## Troponin I 4 (tni-4), Caenorhabditis elegans

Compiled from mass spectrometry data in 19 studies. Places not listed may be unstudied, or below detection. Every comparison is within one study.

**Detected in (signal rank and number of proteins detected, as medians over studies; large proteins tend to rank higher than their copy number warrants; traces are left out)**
  young adult: no. 710 of 3000 (2 studies, 650 to 770)
  L4 larva: no. 1300 of 3800 (2 studies, 1100 to 1500)
  whole organism: no. 1500 of 4100 (6 studies, 300 to 2600)
  whole animal: no. 1600 of 4300 (3 studies, 1300 to 2100)
  larva: no. 1800 of 3300 (1 study)
  whole body: no. 2300 of 5100 (5 studies, 260 to 2800)
  dauer larva: no. 2100 of 3100 (1 study)

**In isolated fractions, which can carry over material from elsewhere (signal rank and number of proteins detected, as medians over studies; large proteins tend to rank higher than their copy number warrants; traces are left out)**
  whole-animal lysate, soluble fraction: no. 800 of 4000 (1 study)

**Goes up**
  insoluble fraction of lysate from non-synchronized hsp-17 deletion Caenorhabditis elegans heated at 37 °C; added Hsp16.2 vs no added chaperone: 15× (n=4)
  insoluble fraction of lysate from non-synchronized hsp-17 deletion Caenorhabditis elegans heated at 37 °C; added Sip1 vs no added chaperone: 3.2× (n=4)
  whole 4-day-old adult Caenorhabditis elegans EG1285 unc-47p::GFP GABAergic reporter worms; 200 µg/mL silica nanoparticles vs water mock control: 1.9× (n=6)

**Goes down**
  whole adult Caenorhabditis elegans worms fed E. coli HT115; adult day 12 vs adult day 2, both control RNAi: 1.7× (n=5)